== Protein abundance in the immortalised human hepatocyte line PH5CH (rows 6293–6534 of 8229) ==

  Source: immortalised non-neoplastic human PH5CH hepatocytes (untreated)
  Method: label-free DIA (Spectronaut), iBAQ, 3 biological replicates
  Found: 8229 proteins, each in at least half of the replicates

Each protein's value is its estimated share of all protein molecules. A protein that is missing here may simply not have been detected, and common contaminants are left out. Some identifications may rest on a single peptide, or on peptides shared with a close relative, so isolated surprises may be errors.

symbol	accession	protein name	amount (ppm)
DPP8	Q6V1X1	Dipeptidyl peptidase 8	1.7
GPBP1	Q86WP2	Vasculin	1.7
GPR107	Q5VW38	Protein GPR107	1.7
EPN3	Q9H201	Epsin-3	1.7
NEK6	Q9HC98	Serine/threonine-protein kinase Nek6	1.7
PHF10	Q8WUB8	PHD finger protein 10	1.7
ITGB5	P18084	Integrin beta-5	1.7
SPG7	Q9UQ90	Mitochondrial inner membrane m-AAA protease component paraplegin	1.7
R3HCC1	Q9Y3T6	R3H and coiled-coil domain-containing protein 1	1.7
BLTP3B	A0JNW5	Bridge-like lipid transfer protein family member 3B	1.7
ZFYVE21	Q9BQ24	Zinc finger FYVE domain-containing protein 21	1.7
CCSER1	Q9C0I3	Serine-rich coiled-coil domain-containing protein 1	1.7
RNF34	Q969K3	E3 ubiquitin-protein ligase RNF34	1.7
OSBPL5	Q9H0X9	Oxysterol-binding protein-related protein 5	1.7
SRGAP1	Q7Z6B7	SLIT-ROBO Rho GTPase-activating protein 1	1.7
MGLL	Q99685	Monoglyceride lipase	1.7
NOCT	Q9UK39	Nocturnin	1.7
TMEM38B	Q9NVV0	Trimeric intracellular cation channel type B	1.7
EPM2A	B3EWF7	Laforin, isoform 9	1.7
MITF	O75030	Microphthalmia-associated transcription factor	1.7
REPIN1	Q9BWE0	DNA-binding protein REPIN1	1.7
AMZ2	Q86W34	Archaemetzincin-2	1.7
SYNM	O15061	Synemin	1.7
CHD2	O14647	Chromodomain-helicase-DNA-binding protein 2	1.7
ACBD7	Q8N6N7	Acyl-CoA-binding domain-containing protein 7	1.7
KCTD1	Q719H9	BTB/POZ domain-containing protein KCTD1	1.7
SENP2	Q9HC62	Sentrin-specific protease 2	1.7
ATR	Q13535	Serine/threonine-protein kinase ATR	1.7
PDK3	Q15120	[Pyruvate dehydrogenase (acetyl-transferring)] kinase isozyme 3, mitochondrial	1.7
ARL4C	P56559	ADP-ribosylation factor-like protein 4C	1.7
NR2F2	P24468	COUP transcription factor 2	1.7
SMG6	Q86US8	Telomerase-binding protein EST1A	1.7
SIRT3	Q9NTG7	NAD-dependent protein deacetylase sirtuin-3, mitochondrial	1.7
LZTR1	Q8N653	Leucine-zipper-like transcriptional regulator 1	1.7
PDZD8	Q8NEN9	PDZ domain-containing protein 8	1.7
INPP5F	Q9Y2H2	Phosphatidylinositide phosphatase SAC2	1.7
CCDC90B	Q9GZT6	Coiled-coil domain-containing protein 90B, mitochondrial	1.7
KCNAB2	Q13303	Voltage-gated potassium channel subunit beta-2	1.7
MOSPD1	Q9UJG1	Motile sperm domain-containing protein 1	1.7
RB1CC1	Q8TDY2	RB1-inducible coiled-coil protein 1	1.7
RNF149	Q8NC42	E3 ubiquitin-protein ligase RNF149	1.7
CMIP	Q8IY22	C-Maf-inducing protein	1.7
JMY	Q8N9B5	Junction-mediating and -regulatory protein	1.7
PTPRJ	Q12913	Receptor-type tyrosine-protein phosphatase eta	1.7
PTGR3	Q8N4Q0	Prostaglandin reductase 3	1.7
ZNF280C	Q8ND82	Zinc finger protein 280C	1.7
HERC2	O95714	E3 ubiquitin-protein ligase HERC2	1.7
ZNFX1	Q9P2E3	NFX1-type zinc finger-containing protein 1	1.7
CENATAC	Q86UT8	Centrosomal AT-AC splicing factor	1.7
SFRP1	Q8N474	Secreted frizzled-related protein 1	1.7
OGFOD3	Q6PK18	2-oxoglutarate and iron-dependent oxygenase domain-containing protein 3	1.7
CHD3	Q12873	Chromodomain-helicase-DNA-binding protein 3	1.7
DUSP11	O75319	RNA/RNP complex-1-interacting phosphatase	1.7
ARL6	Q9H0F7	ADP-ribosylation factor-like protein 6	1.7
FBXO21	O94952	F-box only protein 21	1.6
NRK	Q7Z2Y5	Nik-related protein kinase	1.6
FAM193A	P78312	Protein FAM193A	1.6
MYO1F	O00160	Unconventional myosin-If	1.6
CENPO	Q9BU64	Centromere protein O	1.6
SIVA1	O15304	Apoptosis regulatory protein Siva	1.6
FBXO38	Q6PIJ6	F-box only protein 38	1.6
TFPI	P10646	Tissue factor pathway inhibitor	1.6
REX1BD	Q96EN9	Required for excision 1-B domain-containing protein	1.6
CRTC3	Q6UUV7	CREB-regulated transcription coactivator 3	1.6
FIZ1	Q96SL8	Flt3-interacting zinc finger protein 1	1.6
MELK	Q14680	Maternal embryonic leucine zipper kinase	1.6
NFIX	Q14938	Nuclear factor 1 X-type	1.6
KLHL22	Q53GT1	Kelch-like protein 22	1.6
NPAT	Q14207	Protein NPAT	1.6
RBSN	Q9H1K0	Rabenosyn-5	1.6
AP4E1	Q9UPM8	AP-4 complex subunit epsilon-1	1.6
FOCAD	Q5VW36	Focadhesin	1.6
CDCP1	Q9H5V8	CUB domain-containing protein 1	1.6
TMEM259	Q4ZIN3	Membralin	1.6
HIVEP3	Q5T1R4	Transcription factor HIVEP3	1.6
WDR37	Q9Y2I8	WD repeat-containing protein 37	1.6
MGRN1	O60291	E3 ubiquitin-protein ligase MGRN1	1.6
GGT7	Q9UJ14	Glutathione hydrolase 7	1.6
ANKRD49	Q8WVL7	Ankyrin repeat domain-containing protein 49	1.6
WLS	Q5T9L3	Protein wntless homolog	1.6
IGSF8	Q969P0	Immunoglobulin superfamily member 8	1.6
TIMP3	P35625	Metalloproteinase inhibitor 3	1.6
PNKD	Q8N490	Probable thioesterase PNKD	1.6
GRIA3	P42263	Glutamate receptor 3	1.6
CDR2L	Q86X02	Cerebellar degeneration-related protein 2-like	1.6
TBC1D25	Q3MII6	TBC1 domain family member 25	1.6
MYO1D	O94832	Unconventional myosin-Id	1.6
STK35	Q8TDR2	Serine/threonine-protein kinase 35	1.6
FBXO17	Q96EF6	F-box only protein 17	1.6
PRKD3	O94806	Serine/threonine-protein kinase D3	1.6
ARHGAP31	Q2M1Z3	Rho GTPase-activating protein 31	1.6
RBM47	A0AV96	RNA-binding protein 47	1.6
SNX30	Q5VWJ9	Sorting nexin-30	1.6
DNAL1	Q4LDG9	Dynein axonemal light chain 1	1.6
AMOTL1	Q8IY63	Angiomotin-like protein 1	1.6
MCM8	Q9UJA3	DNA helicase MCM8	1.6
DENND2B	P78524	DENN domain-containing protein 2B	1.6
ACSS1	Q9NUB1	Acetyl-coenzyme A synthetase 2-like, mitochondrial	1.6
DBNDD1	Q9H9R9	Dysbindin domain-containing protein 1	1.6
IRS1	P35568	Insulin receptor substrate 1	1.6
CAPN5	O15484	Calpain-5	1.6
ESCO2	Q56NI9	N-acetyltransferase ESCO2	1.6
CIBAR1	A1XBS5	CBY1-interacting BAR domain-containing protein 1	1.6
ALG13	Q9NP73	UDP-N-acetylglucosamine transferase subunit ALG13	1.6
PUS3	Q9BZE2	tRNA pseudouridine(38/39) synthase	1.6
SETMAR	Q53H47	Histone-lysine N-methyltransferase SETMAR	1.6
CTSV	O60911	Cathepsin L2	1.6
PIAS2	O75928	E3 SUMO-protein ligase PIAS2	1.6
WWP2	O00308	NEDD4-like E3 ubiquitin-protein ligase WWP2	1.6
MTNAP1	Q9BSJ5	Mitochondrial nucleoid-associated protein 1	1.6
FAM118B	Q9BPY3	Protein FAM118B	1.6
EPC1	Q9H2F5	Enhancer of polycomb homolog 1	1.6
BCAS3	Q9H6U6	BCAS3 microtubule associated cell migration factor	1.6
TMEM35B	Q8NCS4	Transmembrane protein 35B	1.6
BRMS1L	Q5PSV4	Breast cancer metastasis-suppressor 1-like protein	1.6
MCRS1	Q96EZ8	Microspherule protein 1	1.6
NHEJ1	Q9H9Q4	Non-homologous end-joining factor 1	1.6
HTRA3	P83110	Serine protease HTRA3	1.6
TOR3A	Q9H497	Torsin-3A	1.6
CASP9	P55211	Caspase-9	1.6
AP5S1	Q9NUS5	AP-5 complex subunit sigma-1	1.6
FCGRT	P55899	IgG receptor FcRn large subunit p51	1.6
QSER1	Q2KHR3	Glutamine and serine-rich protein 1	1.6
MIB2	Q96AX9	E3 ubiquitin-protein ligase MIB2	1.6
DHDDS	Q86SQ9	Dehydrodolichyl diphosphate synthase complex subunit DHDDS	1.6
CA8	P35219	Carbonic anhydrase-related protein	1.5
ENKD1	Q9H0I2	Enkurin domain-containing protein 1	1.5
VLDLR	P98155	Very low-density lipoprotein receptor	1.5
POP5	Q969H6	Ribonuclease P/MRP protein subunit POP5	1.5
UBR1	Q8IWV7	E3 ubiquitin-protein ligase UBR1	1.5
USP40	Q9NVE5	Ubiquitin carboxyl-terminal hydrolase 40	1.5
ASB9	Q96DX5	Ankyrin repeat and SOCS box protein 9	1.5
COQ10B	Q9H8M1	Coenzyme Q-binding protein COQ10 homolog B, mitochondrial	1.5
CTSE	P14091	Cathepsin E	1.5
NADSYN1	Q6IA69	Glutamine-dependent NAD(+) synthetase	1.5
ATF2	P15336	Cyclic AMP-dependent transcription factor ATF-2	1.5
LRIF1	Q5T3J3	Ligand-dependent nuclear receptor-interacting factor 1	1.5
LETMD1	Q6P1Q0	LETM1 domain-containing protein 1	1.5
LAPTM4A	Q15012	Lysosomal-associated transmembrane protein 4A	1.5
CHPF	Q8IZ52	Chondroitin sulfate synthase 2	1.5
FCHSD2	O94868	F-BAR and double SH3 domains protein 2	1.5
CYB5R4	Q7L1T6	Cytochrome b5 reductase 4	1.5
GORAB	Q5T7V8	RAB6-interacting golgin	1.5
DHX34	Q14147	Probable ATP-dependent RNA helicase DHX34	1.5
TAF1	P21675	Transcription initiation factor TFIID subunit 1	1.5
CHN1	P15882	N-chimaerin	1.5
JTB	O76095	Protein JTB	1.5
ERCC5	P28715	DNA excision repair protein ERCC-5	1.5
GCAT	O75600	2-amino-3-ketobutyrate coenzyme A ligase, mitochondrial	1.5
EEF1AKMT2	Q5JPI9	EEF1A lysine methyltransferase 2	1.5
AKAP9	Q99996	A-kinase anchor protein 9	1.5
THBS2	P35442	Thrombospondin-2	1.5
KIF13A	Q9H1H9	Kinesin-like protein KIF13A	1.5
NFXL1	Q6ZNB6	NF-X1-type zinc finger protein NFXL1	1.5
F10	P00742	Coagulation factor X	1.5
ARID4A	P29374	AT-rich interactive domain-containing protein 4A	1.5
HIRA	P54198	Protein HIRA	1.5
TTC17	Q96AE7	Tetratricopeptide repeat protein 17	1.5
GPX7	Q96SL4	Glutathione peroxidase 7	1.5
P4HTM	Q9NXG6	Transmembrane prolyl 4-hydroxylase	1.5
MARK1	Q9P0L2	Serine/threonine-protein kinase MARK1	1.5
FAM171A2	A8MVW0	Protein FAM171A2	1.5
FBXO5	Q9UKT4	F-box only protein 5	1.5
MYO19	Q96H55	Unconventional myosin-XIX	1.5
CYTH2	Q99418	Cytohesin-2	1.5
NCKAP5L	Q9HCH0	Nck-associated protein 5-like	1.5
MSL1	Q68DK7	Male-specific lethal 1 homolog	1.5
CRABP1	P29762	Cellular retinoic acid-binding protein 1	1.5
NAB1	Q13506	NGFI-A-binding protein 1	1.5
ROR1	Q01973	Inactive tyrosine-protein kinase transmembrane receptor ROR1	1.5
RNASET2	O00584	Ribonuclease T2	1.5
POMGNT1	Q8WZA1	Protein O-linked-mannose beta-1,2-N-acetylglucosaminyltransferase 1	1.5
OSBPL1A	Q9BXW6	Oxysterol-binding protein-related protein 1	1.5
CDR2	Q01850	Cerebellar degeneration-related protein 2	1.5
INTS2	Q9H0H0	Integrator complex subunit 2	1.5
ELF2	Q15723	ETS-related transcription factor Elf-2	1.5
PDP2	Q9P2J9	[Pyruvate dehydrogenase [acetyl-transferring]]-phosphatase 2, mitochondrial	1.5
C4BPA	P04003	C4b-binding protein alpha chain	1.5
PDSS1	Q5T2R2	All trans-polyprenyl-diphosphate synthase PDSS1	1.5
EPHB1	P54762	Ephrin type-B receptor 1	1.5
MTFR2	Q6P444	Mitochondrial fission regulator 2	1.5
TUT7	Q5VYS8	Terminal uridylyltransferase 7	1.5
PNPLA2	Q96AD5	Patatin-like phospholipase domain-containing protein 2	1.5
SMPD1	P17405	Sphingomyelin phosphodiesterase	1.5
ARHGEF17	Q96PE2	Rho guanine nucleotide exchange factor 17	1.5
PTPRK	Q15262	Receptor-type tyrosine-protein phosphatase kappa	1.5
ITPR2	Q14571	Inositol 1,4,5-trisphosphate-gated calcium channel ITPR2	1.5
PPP3CC	P48454	Serine/threonine-protein phosphatase 2B catalytic subunit gamma isoform	1.5
BRCA1	P38398	Breast cancer type 1 susceptibility protein	1.4
ST3GAL1	Q11201	CMP-N-acetylneuraminate-beta-galactosamide-alpha-2,3-sialyltransferase 1	1.4
KDM4A	O75164	Lysine-specific demethylase 4A	1.4
KCTD3	Q9Y597	BTB/POZ domain-containing protein KCTD3	1.4
MLYCD	O95822	Malonyl-CoA decarboxylase, mitochondrial	1.4
DYNLT2B	Q8WW35	Dynein light chain Tctex-type protein 2B	1.4
CRYBG1	Q9Y4K1	Beta/gamma crystallin domain-containing protein 1	1.4
ZBTB2	Q8N680	Zinc finger and BTB domain-containing protein 2	1.4
CYB5R2	Q6BCY4	NADH-cytochrome b5 reductase 2	1.4
IMPACT	Q9P2X3	Protein IMPACT	1.4
DLG3	Q92796	Disks large homolog 3	1.4
GNB4	Q9HAV0	Guanine nucleotide-binding protein subunit beta-4	1.4
TRO	Q12816	Trophinin	1.4
AMMECR1	Q9Y4X0	Nuclear protein AMMECR1	1.4
GSTT1	P30711	Glutathione S-transferase theta-1	1.4
STAP2	Q9UGK3	Signal-transducing adaptor protein 2	1.4
DDX11	Q96FC9	ATP-dependent DNA helicase DDX11	1.4
PKD2	Q13563	Polycystin-2	1.4
OPHN1	O60890	Oligophrenin-1	1.4
TMEM184C	Q9NVA4	Transmembrane protein 184C	1.4
JPH2	Q9BR39	Junctophilin-2	1.4
SLC20A1	Q8WUM9	Sodium-dependent phosphate transporter 1	1.4
SMYD2	Q9NRG4	N-lysine methyltransferase SMYD2	1.4
SOX9	P48436	Transcription factor SOX-9	1.4
NID1	P14543	Nidogen-1	1.4
USP34	Q70CQ2	Ubiquitin carboxyl-terminal hydrolase 34	1.4
GPSM2	P81274	G-protein-signaling modulator 2	1.4
NCKAP1L	P55160	Nck-associated protein 1-like	1.4
SLC6A6	P31641	Sodium- and chloride-dependent taurine transporter	1.4
ZNF34	Q8IZ26	Zinc finger protein 34	1.4
ATAD5	Q96QE3	ATPase family AAA domain-containing protein 5	1.4
NINJ1	Q92982	Ninjurin-1	1.4
FOXP4	Q8IVH2	Forkhead box protein P4	1.4
SEMA4C	Q9C0C4	Semaphorin-4C	1.4
CEP76	Q8TAP6	Centrosomal protein of 76 kDa	1.4
ORAI1	Q96D31	Calcium release-activated calcium channel protein 1	1.4
E2F4	Q16254	Transcription factor E2F4	1.4
ITGB1BP2	Q9UKP3	Integrin beta-1-binding protein 2	1.4
D2HGDH	Q8N465	D-2-hydroxyglutarate dehydrogenase, mitochondrial	1.4
TSPYL4	Q9UJ04	Testis-specific Y-encoded-like protein 4	1.4
HDAC4	P56524	Histone deacetylase 4	1.4
MTF2	Q9Y483	Metal-response element-binding transcription factor 2	1.4
SLC39A6	Q13433	Zinc transporter ZIP6	1.4
PIK3C2B	O00750	Phosphatidylinositol 4-phosphate 3-kinase C2 domain-containing subunit beta	1.4
STK38L	Q9Y2H1	Serine/threonine-protein kinase 38-like	1.4
INHBA	P08476	Inhibin beta A chain	1.4
TANGO6	Q9C0B7	Transport and Golgi organization protein 6 homolog	1.4
GRK6	P43250	G protein-coupled receptor kinase 6	1.4
NLRP7	Q8WX94	NACHT, LRR and PYD domains-containing protein 7	1.4
PXDC1	Q5TGL8	PX domain-containing protein 1	1.4
SV2A	Q7L0J3	Synaptic vesicle glycoprotein 2A	1.4
POLG2	Q9UHN1	DNA polymerase subunit gamma-2	1.4
CFAP47	Q6ZTR5	Cilia- and flagella-associated protein 47	1.4
ZHX3	Q9H4I2	Zinc fingers and homeoboxes protein 3	1.4